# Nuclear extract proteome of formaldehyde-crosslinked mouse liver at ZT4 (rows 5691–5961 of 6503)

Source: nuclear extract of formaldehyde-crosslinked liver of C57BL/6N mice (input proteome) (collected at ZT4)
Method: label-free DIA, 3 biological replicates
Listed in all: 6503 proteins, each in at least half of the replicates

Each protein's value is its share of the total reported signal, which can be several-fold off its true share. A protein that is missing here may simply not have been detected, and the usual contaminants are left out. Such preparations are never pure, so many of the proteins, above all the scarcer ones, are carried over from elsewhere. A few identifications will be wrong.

5691. Rab11fip1; 4.4 ppm, usual location: recycling endosome and cytoplasmic vesicle
5692. Dnmbp; 4.4 ppm, usual location: cytoplasm and Golgi
5693. Mapkap1; 4.4 ppm, usual location: cell membrane and endoplasmic reticulum
5694. Pglyrp2; 4.4 ppm, usual location: secreted and membrane
5695. Hmgcr; 4.4 ppm, usual location: endoplasmic reticulum and peroxisome
5696. Lamb1; 4.4 ppm, usual location: secreted and extracellular space
5697. Cep135; 4.4 ppm, usual location: cytoplasm and cytoskeleton
5698. Actr8; 4.4 ppm, usual location: nucleus and chromosome
5699. Wdr83; 4.4 ppm, usual location: cytoplasm and lysosome
5700. Arhgef37; 4.4 ppm
5701. Nedd4l; 4.4 ppm, usual location: cytoplasm and Golgi
5702. Tie1; 4.4 ppm, usual location: cell membrane
5703. Rps6ka4; 4.4 ppm, detected in 2 of 3, usual location: nucleus
5704. Tbce; 4.4 ppm, usual location: cytoplasm and cytoskeleton
5705. Ncstn; 4.3 ppm, usual location: membrane and cytoplasmic vesicle membrane
5706. Suz12; 4.3 ppm, usual location: nucleus and chromosome
5707. Tma16; 4.3 ppm, usual location: nucleus
5708. Ero1b; 4.3 ppm, usual location: endoplasmic reticulum
5709. Myof; 4.3 ppm, usual location: cell membrane and nucleus
5710. Atg2a; 4.3 ppm, usual location: preautophagosomal structure membrane and lipid droplet
5711. Slc25a45; 4.3 ppm, usual location: mitochondrion
5712. Eeig2; 4.3 ppm, detected in 2 of 3
5713. Ccdc28a; 4.3 ppm, detected in 2 of 3
5714. Arhgef40; 4.3 ppm, usual location: cytoplasm
5715. Dhodh; 4.3 ppm, usual location: mitochondrion
5716. Atpaf1; 4.3 ppm, usual location: mitochondrion
5717. Myl6b; 4.3 ppm
5718. Rfc2; 4.3 ppm, usual location: nucleus
5719. Inpp4a; 4.3 ppm, usual location: early endosome membrane and recycling endosome membrane
5720. Cfap53; 4.3 ppm, detected in 2 of 3, usual location: cytoplasm and cytoskeleton
5721. St7; 4.3 ppm, usual location: membrane
5722. Adcy9; 4.3 ppm, usual location: cell membrane
5723. Ino80; 4.3 ppm, usual location: cytoplasm and nucleus
5724. Amy1; 4.3 ppm, detected in 2 of 3, usual location: secreted
5725. Gramd2b; 4.3 ppm
5726. N4bp2; 4.3 ppm
5727. Ston2; 4.3 ppm, usual location: cytoplasm and membrane
5728. Phgdh; 4.3 ppm
5729. Sirt7; 4.3 ppm, usual location: nucleus and nucleolus
5730. Hs3st1; 4.3 ppm, detected in 2 of 3, usual location: Golgi
5731. Plod1; 4.3 ppm, usual location: rough endoplasmic reticulum membrane
5732. Pcmtd2; 4.3 ppm, usual location: cytoplasm
5733. Pla2g15; 4.3 ppm, detected in 2 of 3, usual location: secreted and lysosome
5734. Wdr74; 4.3 ppm, usual location: nucleus and nucleolus
5735. Morf4l2; 4.2 ppm, usual location: nucleus
5736. Apom; 4.2 ppm, detected in 2 of 3, usual location: secreted
5737. Ndc1; 4.2 ppm, usual location: nucleus and nuclear pore complex
5738. Mgat2; 4.2 ppm, usual location: Golgi
5739. Cd74; 4.2 ppm, detected in 2 of 3, usual location: late endosome and lysosome
5740. Rhod; 4.2 ppm, usual location: cell membrane and early endosome
5741. Noc4l; 4.2 ppm, usual location: nucleus and nucleolus
5742. Dmxl1; 4.2 ppm, detected in 2 of 3
5743. Nr2f2; 4.2 ppm, usual location: nucleus
5744. Mknk1; 4.2 ppm
5745. Cd44; 4.2 ppm, usual location: cell membrane and cell projection
5746. Ap1ar; 4.2 ppm
5747. Serpinf1; 4.2 ppm, usual location: secreted and melanosome
5748. Nat8f3; 4.2 ppm, usual location: nucleus and cytoplasm
5749. Atxn1l; 4.2 ppm, usual location: nucleus and cell projection
5750. Mtx3; 4.2 ppm
5751. Ercc5; 4.2 ppm, usual location: nucleus and chromosome
5752. Casp9; 4.2 ppm
5753. Chka; 4.2 ppm, usual location: cytoplasm and cytosol
5754. Yeats2; 4.2 ppm, usual location: nucleus
5755. Tmem38b; 4.2 ppm, detected in 2 of 3, usual location: endoplasmic reticulum
5756. Hopx; 4.2 ppm, detected in 2 of 3, usual location: nucleus and cytoplasm
5757. Cdk2; 4.2 ppm, detected in 2 of 3, usual location: cytoplasm and cytoskeleton
5758. Plcb1; 4.2 ppm, detected in 2 of 3, usual location: nucleus and cytoplasm
5759. Pxdn; 4.2 ppm, usual location: secreted and extracellular space
5760. Rilpl1; 4.2 ppm, usual location: cytoplasm and cytosol
5761. Manba; 4.2 ppm, detected in 2 of 3, usual location: lysosome
5762. Msto1; 4.2 ppm, usual location: mitochondrion and cytoplasm
5763. Znf143; 4.2 ppm, usual location: nucleus
5764. Noc3l; 4.2 ppm, detected in 2 of 3, usual location: nucleus and nucleolus
5765. Bhlhe40; 4.2 ppm, usual location: cytoplasm and nucleus
5766. Slc35d1; 4.1 ppm, detected in 2 of 3, usual location: endoplasmic reticulum
5767. Atg101; 4.1 ppm, detected in 2 of 3, usual location: cytoplasm and preautophagosomal structure
5768. Naa80; 4.1 ppm, usual location: cytoplasm and cytosol
5769. Slc22a2; 4.1 ppm, usual location: basolateral cell membrane and basal cell membrane
5770. Tfb2m; 4.1 ppm, usual location: mitochondrion
5771. Tmppe; 4.1 ppm
5772. Apoc3; 4.1 ppm, usual location: secreted
5773. Fam241b; 4.1 ppm, usual location: membrane
5774. Pik3ca; 4.1 ppm
5775. Bak1; 4.1 ppm, usual location: mitochondrion
5776. Proc; 4.1 ppm, detected in 2 of 3, usual location: secreted and Golgi
5777. Azi2; 4.1 ppm, usual location: cytoplasm
5778. She; 4.1 ppm
5779. Rtn1; 4.1 ppm, detected in 2 of 3, usual location: endoplasmic reticulum and Golgi
5780. Spata2l; 4.1 ppm, detected in 2 of 3
5781. Arhgef15; 4.1 ppm, usual location: cell projection and dendrite
5782. Map3k7; 4.1 ppm, usual location: cytoplasm and cell membrane
5783. Atp23; 4.1 ppm
5784. Mettl3; 4.1 ppm, detected in 2 of 3, usual location: nucleus and cytoplasm
5785. Rnf4; 4.1 ppm, usual location: cytoplasm and nucleus
5786. Rps6kc1; 4.1 ppm, usual location: cytoplasm and membrane
5787. Camsap1; 4.1 ppm, detected in 2 of 3, usual location: cytoplasm and cytoskeleton
5788. TCAIM; 4 ppm, usual location: mitochondrion
5789. Faim; 4 ppm, detected in 2 of 3, usual location: cytoplasm
5790. Nrbp2; 4 ppm, usual location: cytoplasm
5791. Zfp871; 4 ppm
5792. Mrpl42; 4 ppm, detected in 2 of 3, usual location: mitochondrion
5793. Tor3a; 4 ppm, usual location: cytoplasm and endoplasmic reticulum
5794. Msh3; 4 ppm, detected in 2 of 3
5795. Nt5dc1; 4 ppm
5796. Itpk1; 4 ppm
5797. Serpinb8; 4 ppm, detected in 2 of 3, usual location: cytoplasm
5798. Sh3pxd2a; 4 ppm, detected in 2 of 3, usual location: cytoplasm and cell projection
5799. Arhgef17; 4 ppm, detected in 2 of 3
5800. Igkv4-59; 4 ppm, detected in 2 of 3
5801. C1galt1; 4 ppm, detected in 2 of 3, usual location: membrane
5802. Nr1h3; 4 ppm, usual location: nucleus and cytoplasm
5803. Fabp3; 4 ppm, usual location: cytoplasm
5804. Serpina10; 4 ppm, usual location: secreted
5805. Pbxip1; 4 ppm, detected in 2 of 3, usual location: cytoplasm and cytoskeleton
5806. Chm; 4 ppm, usual location: cytoplasm and cytosol
5807. Crtap; 4 ppm, usual location: secreted and extracellular space
5808. Myo19; 4 ppm, usual location: mitochondrion and cytoplasm
5809. Zap70; 4 ppm, detected in 2 of 3, usual location: cytoplasm and cell membrane
5810. Oma1; 3.9 ppm, detected in 2 of 3, usual location: mitochondrion
5811. Fam89b; 3.9 ppm, usual location: cytoplasm and cell projection
5812. Polr1f; 3.9 ppm, usual location: nucleus and nucleolus
5813. Hycc2; 3.9 ppm, detected in 2 of 3, usual location: cytoplasm and cytosol
5814. Ints8; 3.9 ppm, usual location: nucleus and chromosome
5815. Shank2; 3.9 ppm, detected in 2 of 3, usual location: apical cell membrane and cytoplasm
5816. Hpf1; 3.9 ppm, usual location: chromosome and nucleus
5817. Dnajb14; 3.9 ppm, usual location: endoplasmic reticulum and nucleus
5818. Pdss2; 3.9 ppm, detected in 2 of 3, usual location: mitochondrion
5819. Commd6; 3.9 ppm, usual location: nucleus and cytoplasm
5820. Abt1; 3.9 ppm, detected in 2 of 3, usual location: nucleus and nucleolus
5821. Pcid2; 3.9 ppm, usual location: cytoplasm and nucleus
5822. Fbxo22; 3.9 ppm, usual location: cytoplasm and myofibril
5823. Bmpr2; 3.9 ppm, usual location: cell membrane
5824. Qpctl; 3.9 ppm, usual location: Golgi
5825. Kat8; 3.9 ppm, usual location: nucleus and chromosome
5826. Fkbp9; 3.9 ppm, usual location: endoplasmic reticulum
5827. Mrpl52; 3.9 ppm, usual location: mitochondrion
5828. Aldh18a1; 3.9 ppm, detected in 2 of 3, usual location: mitochondrion
5829. Tmem59; 3.8 ppm, usual location: late endosome membrane and lysosome
5830. Kcnn2; 3.8 ppm, usual location: membrane and cytoplasm
5831. Ccdc141; 3.8 ppm, usual location: cytoplasm and cytoskeleton
5832. Maskbp3; 3.8 ppm
5833. Prr3; 3.8 ppm, detected in 2 of 3
5834. Pfkfb3; 3.8 ppm, detected in 2 of 3
5835. Nckipsd; 3.8 ppm, detected in 2 of 3, usual location: nucleus
5836. Msl3; 3.8 ppm, detected in 2 of 3, usual location: nucleus
5837. Tnip2; 3.8 ppm, detected in 2 of 3, usual location: cytoplasm
5838. Fbxl20; 3.8 ppm, usual location: cytoplasm
5839. Ncoa3; 3.8 ppm, usual location: cytoplasm and nucleus
5840. Hnf1b; 3.8 ppm, detected in 2 of 3, usual location: nucleus
5841. Ggt6; 3.8 ppm, usual location: membrane
5842. Trmt1; 3.8 ppm, usual location: mitochondrion and nucleus
5843. Arhgap25; 3.8 ppm
5844. Phf10; 3.8 ppm, usual location: nucleus
5845. Tle3; 3.8 ppm, usual location: nucleus
5846. Lrch4; 3.8 ppm, usual location: cell membrane
5847. Znf263; 3.8 ppm, detected in 2 of 3, usual location: nucleus
5848. Hfe; 3.8 ppm, usual location: cell membrane
5849. Micall1; 3.8 ppm, usual location: recycling endosome membrane and late endosome membrane
5850. Ccnt2; 3.8 ppm, usual location: cytoplasm and perinuclear region
5851. Ces1e; 3.8 ppm, usual location: endoplasmic reticulum and microsome membrane
5852. Thop1; 3.8 ppm, usual location: cytoplasm
5853. Jmy; 3.8 ppm, detected in 2 of 3, usual location: nucleus and cytoplasmic vesicle
5854. Gemin4; 3.8 ppm, detected in 2 of 3
5855. Sdr42e1; 3.8 ppm, detected in 2 of 3, usual location: membrane
5856. Garem1; 3.7 ppm
5857. Tmed3; 3.7 ppm, usual location: endoplasmic reticulum and Golgi
5858. Ptk2b; 3.7 ppm, detected in 2 of 3, usual location: cytoplasm and perinuclear region
5859. Mettl15; 3.7 ppm, usual location: mitochondrion
5860. Patl1; 3.7 ppm, detected in 2 of 3, usual location: cytoplasm and p-body
5861. Malsu1; 3.7 ppm, detected in 2 of 3, usual location: mitochondrion
5862. Mad2l1; 3.7 ppm, detected in 2 of 3, usual location: nucleus and chromosome
5863. Rcbtb2; 3.7 ppm, usual location: cytoplasmic vesicle and secretory vesicle
5864. Arl2; 3.7 ppm, usual location: mitochondrion and cytoplasm
5865. Vkorc1l1; 3.7 ppm, usual location: endoplasmic reticulum
5866. Tubgcp6; 3.7 ppm, usual location: cytoplasm and cytoskeleton
5867. Sav1; 3.7 ppm, usual location: nucleus and cytoplasm
5868. Crtc1; 3.7 ppm, usual location: cytoplasm and nucleus
5869. Snca; 3.7 ppm, usual location: cytoplasm and membrane
5870. Phldb1; 3.7 ppm
5871. Trappc2; 3.7 ppm, detected in 2 of 3, usual location: cytoplasm and perinuclear region
5872. Oas1a; 3.7 ppm, usual location: cytoplasm and mitochondrion
5873. Tubgcp4; 3.7 ppm, usual location: cytoplasm and cytoskeleton
5874. Ctc1; 3.7 ppm, detected in 2 of 3, usual location: nucleus and chromosome
5875. Usp34; 3.7 ppm
5876. Spats2; 3.7 ppm, usual location: cytoplasm
5877. Mettl27; 3.7 ppm, detected in 2 of 3
5878. Cyp26a1; 3.7 ppm, usual location: endoplasmic reticulum and microsome membrane
5879. Tyk2; 3.7 ppm
5880. Pdlim7; 3.6 ppm, detected in 2 of 3, usual location: cytoplasm and cytoskeleton
5881. Gabpb1; 3.6 ppm, detected in 2 of 3, usual location: nucleus
5882. Bad; 3.6 ppm, usual location: mitochondrion and cytoplasm
5883. Nf1; 3.6 ppm, detected in 2 of 3, usual location: nucleus and nucleolus
5884. Rnf6; 3.6 ppm, usual location: nucleus and cytoplasm
5885. Alg9; 3.6 ppm, usual location: endoplasmic reticulum
5886. Ercc1; 3.6 ppm, detected in 2 of 3, usual location: nucleus
5887. Sdad1; 3.6 ppm, usual location: nucleus and nucleolus
5888. Lnx2; 3.6 ppm
5889. Chd3; 3.6 ppm
5890. Mast3; 3.6 ppm, usual location: cytoplasm
5891. Znf511; 3.6 ppm, usual location: nucleus
5892. Osbpl2; 3.6 ppm, detected in 2 of 3, usual location: cytoplasm and cytosol
5893. Cyba; 3.6 ppm, usual location: cell membrane
5894. Col2a1; 3.6 ppm, usual location: secreted and extracellular space
5895. Ccdc174; 3.6 ppm, detected in 2 of 3, usual location: nucleus
5896. Pitpnc1; 3.6 ppm, usual location: cytoplasm and nucleus
5897. Rnf169; 3.6 ppm, usual location: chromosome and nucleus
5898. Sil1; 3.6 ppm, detected in 2 of 3, usual location: endoplasmic reticulum
5899. Whamm; 3.6 ppm, usual location: cytoplasm and endoplasmic reticulum
5900. Dgat2; 3.6 ppm, usual location: endoplasmic reticulum and lipid droplet
5901. Ptgis; 3.6 ppm, usual location: endoplasmic reticulum
5902. Tep1; 3.6 ppm, usual location: nucleus and chromosome
5903. Nbn; 3.6 ppm, usual location: nucleus and chromosome
5904. Dqx1; 3.6 ppm, usual location: nucleus
5905. Zfyve16; 3.6 ppm, usual location: cytoplasm and early endosome membrane
5906. Zmat5; 3.6 ppm, usual location: nucleus
5907. Tcf20; 3.6 ppm, usual location: nucleus
5908. Nagpa; 3.5 ppm, usual location: Golgi
5909. Dalrd3; 3.5 ppm
5910. Syne3; 3.5 ppm, usual location: nucleus and rough endoplasmic reticulum
5911. Med22; 3.5 ppm, usual location: nucleus
5912. Dda1; 3.5 ppm
5913. Grk6; 3.5 ppm, usual location: membrane
5914. Zcchc24; 3.5 ppm
5915. Ikzf4; 3.5 ppm, usual location: nucleus
5916. Sidt2; 3.5 ppm, usual location: lysosome and cell membrane
5917. Vrk2; 3.5 ppm, usual location: cytoplasm and endoplasmic reticulum
5918. Slc33a1; 3.5 ppm, usual location: endoplasmic reticulum
5919. Ttpal; 3.5 ppm, detected in 2 of 3
5920. Igf1; 3.5 ppm, detected in 2 of 3, usual location: secreted
5921. Osgepl1; 3.5 ppm, usual location: mitochondrion
5922. Qsox1; 3.5 ppm, usual location: Golgi and secreted
5923. Tasp1; 3.5 ppm
5924. Pip5k1c; 3.5 ppm, usual location: cell membrane and endomembrane system
5925. Spin1; 3.5 ppm, detected in 2 of 3, usual location: nucleus and cytoplasm
5926. Hectd4; 3.5 ppm, detected in 2 of 3
5927. Nos1ap; 3.5 ppm, detected in 2 of 3, usual location: cell projection and filopodium
5928. Ctss; 3.5 ppm, detected in 2 of 3, usual location: lysosome and secreted
5929. Galc; 3.5 ppm, detected in 2 of 3, usual location: lysosome
5930. Trappc9; 3.5 ppm, usual location: Golgi and endoplasmic reticulum
5931. Raf1; 3.5 ppm, usual location: cytoplasm and cell membrane
5932. Coa6; 3.5 ppm, usual location: mitochondrion
5933. Plcg2; 3.5 ppm, detected in 2 of 3, usual location: membrane raft
5934. Ppp4r1; 3.5 ppm
5935. Tmtc1; 3.5 ppm, detected in 2 of 3, usual location: membrane and endoplasmic reticulum
5936. Gnb4; 3.5 ppm, detected in 2 of 3
5937. Tatdn1; 3.4 ppm, usual location: nucleus
5938. Cnot6l; 3.4 ppm, usual location: cytoplasm and nucleus
5939. Nxt2; 3.4 ppm, detected in 2 of 3, usual location: nucleus and cytoplasm
5940. Mpeg1; 3.4 ppm, usual location: cytoplasmic vesicle membrane and cytoplasmic vesicle
5941. Ddhd1; 3.4 ppm, usual location: cytoplasm
5942. Phip; 3.4 ppm, detected in 2 of 3, usual location: nucleus
5943. Vcam1; 3.4 ppm, detected in 2 of 3, usual location: cell membrane and secreted
5944. Nol10; 3.4 ppm, usual location: nucleus and nucleolus
5945. Crebbp; 3.4 ppm, usual location: cytoplasm and nucleus
5946. C1qa; 3.4 ppm, usual location: secreted and cell surface
5947. Marchf6; 3.4 ppm, usual location: endoplasmic reticulum
5948. Gnpat; 3.4 ppm, usual location: peroxisome
5949. Tiam2; 3.4 ppm, detected in 2 of 3, usual location: cytoplasm and cell projection
5950. Ensa; 3.4 ppm, detected in 2 of 3, usual location: cytoplasm
5951. Rdh5; 3.4 ppm, usual location: endoplasmic reticulum
5952. Txnl4a; 3.4 ppm, detected in 2 of 3, usual location: nucleus
5953. Rbks; 3.4 ppm, detected in 2 of 3, usual location: cytoplasm and nucleus
5954. Ddx10; 3.4 ppm, usual location: cytoplasm and nucleus
5955. Acbd6; 3.4 ppm, usual location: cytoplasm and nucleus
5956. Leng8; 3.4 ppm
5957. Rnf123; 3.4 ppm, usual location: cytoplasm
5958. Dpp8; 3.4 ppm, detected in 2 of 3, usual location: cytoplasm
5959. Rngtt; 3.4 ppm, detected in 2 of 3, usual location: nucleus
5960. Ube2q1; 3.3 ppm, usual location: nucleus and cell projection
5961. Inpp5a; 3.3 ppm, usual location: cell membrane and cell projection